Os12g0607000 – Os12g0607000 protein in Oryza sativa

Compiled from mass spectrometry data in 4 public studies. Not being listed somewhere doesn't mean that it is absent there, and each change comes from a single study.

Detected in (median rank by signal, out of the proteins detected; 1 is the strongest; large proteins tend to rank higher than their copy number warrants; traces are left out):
  seed	no. 1200 of 6000 (1 study)
  seedling	no. 2600 of 4200 (1 study)
  leaf	no. 3900 of 7800 (3 studies, 3300 to 5000)

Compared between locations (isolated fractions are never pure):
  Oryza sativa; seed vs leaf: 3.4-fold higher (n=3)